LOC101749378 Rho GTPase activating protein 30, Gallus gallus [A0A8V1AGK1]

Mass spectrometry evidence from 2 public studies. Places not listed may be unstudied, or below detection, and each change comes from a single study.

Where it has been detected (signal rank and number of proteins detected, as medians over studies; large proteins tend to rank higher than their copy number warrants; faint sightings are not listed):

- DT40 cells [no. 1800 of 4100 (1 study)]
- bursa of Fabricius (Gallus gallus with Reticuloendotheliosis virus) [no. 2800 of 5600 (1 study)]

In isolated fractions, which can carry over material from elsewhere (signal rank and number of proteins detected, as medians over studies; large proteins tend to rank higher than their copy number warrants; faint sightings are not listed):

- DT40 cells, chromatin [no. 1200 of 4200 (1 study)]